Title: Proteome of the mouse heart, pooled across four adult ages [1-218 of 5462]

Hearts were taken from mice aged 4, 8, 12 and 20 months, after perfusion with saline to flush out blood. Proteins were trypsin-digested and measured by label-free data-independent acquisition mass spectrometry. The four ages are pooled to describe the adult heart.

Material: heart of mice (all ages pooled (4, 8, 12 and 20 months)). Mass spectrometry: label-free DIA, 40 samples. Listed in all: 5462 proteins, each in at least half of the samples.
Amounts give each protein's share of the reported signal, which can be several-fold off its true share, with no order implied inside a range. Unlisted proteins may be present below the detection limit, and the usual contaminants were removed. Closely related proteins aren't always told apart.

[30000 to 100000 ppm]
Myl3

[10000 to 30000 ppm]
Acta1
Alb
Atp5a1
Atp5f1a
Atp5f1b
Ckmt2
Cox5a
Cycs
Fabp3
Hbb-bs
Mb
Mdh1
Mdh2
Mtco2
Myh6
Myl2
Slc25a4
Tpm1

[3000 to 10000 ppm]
Acaa2
Acadl
Acadm
Aco2
Actg2
Aldoa
Atp2a2
Atp5c1
Atp5f1d
Atp5mf
Atp5mg
Atp5o
Atp5pd
Atp5pf
Ckm
Cox4i1
Cox5b
Cox6b1
Cox6c
Cox7c
Cs
Cyc1
Eno1
Eno3
Etfa
Etfb
Gapdh
Got2
H2az1/H2az2
H2bc7/H2bc14/H2bc3/…
H3-5/H3c1/H3c2/…
H4c1
Hadh
Hadha
Hadhb
Hba-a1
Idh2
Idh3a
Ldhb
Ndufa4
Pdha1
Sdhb
Slc25a3
Sod2
Tnni3
Tnnt2
Uqcr10
Uqcrb
Uqcrc1
Uqcrc2
Uqcrfs1
Uqcrq
Vdac1

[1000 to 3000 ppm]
Acads
Acadvl
Acat1
Acsl1
Ak1
Atp1a1
Atp5f1e
Atp5me
Atp5mk
Atp5pb
Casq2
Cd36
Cox7a1
Crip2
Cryab
Csrp3
Decr1
Des
Dlat
Dld
Dlst
Ech1
Echs1
Eci1
Eef1a2
Etfdh
Fabp4
Fh
Gatd3
Got1
Gstm1
Gstm2
H1-4
H2ac20/Hist2h2aa1
Hspa8
Hspa9
Hspd1
Hspe1
Idh3g
Immt
Ivd
Ldb3
Ldha
Mif
Mtatp8
Mybpc3
Myh13
Myom2
Ndufa11
Ndufa13
Ndufa8
Ndufab1
Ndufb1
Ndufb10
Ndufb11
Ndufb2
Ndufb3
Ndufb5
Ndufb6
Ndufb8
Ndufb9
Ndufc2
Ndufs1
Ndufs2
Ndufs3
Ndufs5
Ndufs7
Ndufs8
Ndufv1
Ndufv2
Nipsnap2
Nme1
Nme2
Nnt
Oat
Ogdh
Oxct1
Pdhb
Pdlim5
Pebp1
Pgam2
Pkm
Pln
Prdx3
Prdx5
Pygm
Sdha
Sdhc
Sepsecs
Serpina1d
Slc25a11
Sod1
Srl
Sucla2
Suclg1
Tnnc1
Tpi1
Uqcrh
Vdac2
Vdac3

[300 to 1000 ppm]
Acot13
Acot2
Acsl6
Actb
Actn2
Ahnak
Akr1b1
Aldh2
Aldh6a1
Apoa1
Apoo
Atp5mj
Cisd1
Coq9
Cox7a2
Cpt1b
Cpt2
Fth1
Gpi
Hsp90ab1
Mgst3
Mpc1
Mt-Cyb
Mtco1
Myl4
Myoz2
Ndrg2
Ndufa12
Ndufa2
Ndufa5
Ndufa6
Ndufa7
Ndufs4
Park7
Pgk1
Pias2
Ppia
Prdx1
Prdx2
Prdx6
Sdhd
Slc25a5
Sptan1
Tuba4a
Tufm
Ywhae

Cardiac sarcomere proteins (Myh6, Myl2, Myl3, Tnnt2, Tnni3) and myoglobin are prominent, with Myl3 at the top. They are joined by many respiratory-chain, ATP synthase and fatty acid oxidation enzymes, in keeping with the heart's reliance on oxidative metabolism of fat. The mitochondrial creatine kinase Ckmt2 and heart-type Fabp3 are also among the most abundant proteins.